# dab-1 – DAB (Drosophila disabled) homolog in Caenorhabditis elegans

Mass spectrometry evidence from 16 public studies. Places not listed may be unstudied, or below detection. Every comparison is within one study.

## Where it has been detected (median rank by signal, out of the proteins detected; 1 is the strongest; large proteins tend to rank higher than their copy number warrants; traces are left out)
whole organism — rank 1700 of 4500 (5 studies, 1300 to 2100)
whole animal — rank 2000 of 4700 (2 studies, 2000 to 2100)
dauer larva — rank 1900 of 3100 (1 study)
whole body — rank 2700 of 5100 (4 studies, 2300 to 3200)
young adult — rank 3100 of 5200 (2 studies, 2900 to 3200)

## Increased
whole L1 larvae of Caenorhabditis elegans (wild type N2) | UV-B (60 mJ/cm2, 6 h) vs mock treatment | 1.7× (n=5)
whole L1 larvae of Caenorhabditis elegans lin-52(n771) mutants | UV-B (60 mJ/cm2, 6 h) vs mock treatment | 1.6× (n=5)
insoluble fraction of lysate from non-synchronized hsp-17 deletion Caenorhabditis elegans heated at 37 °C | added Sip1 vs no added chaperone | 2× (n=4)